CTHT_0017440 Uncharacterized protein, Chaetomium thermophilum

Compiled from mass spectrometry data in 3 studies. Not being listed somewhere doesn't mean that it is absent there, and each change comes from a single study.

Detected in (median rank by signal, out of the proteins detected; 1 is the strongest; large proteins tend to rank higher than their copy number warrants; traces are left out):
mycelium | rank 1900 of 3700 (1 study)
cultured cells | rank 3000 of 5000 (1 study)

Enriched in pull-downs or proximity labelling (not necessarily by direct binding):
anti-FLAG pull-downs from Chaetomium thermophilum membranes | SND3-TwinStrep/CCDC47-FLAG pull-down vs wild-type control pull-down | quantified only in SND3/CCDC47 IP (n=4)
ribosome-pellet fraction of anti-FLAG pull-downs from Chaetomium thermophilum membranes | SND3-TwinStrep/CCDC47-FLAG pull-down vs wild-type control pull-down, both in the ribosome-pellet fraction | quantified only in SND3/CCDC47 pellet (n=4)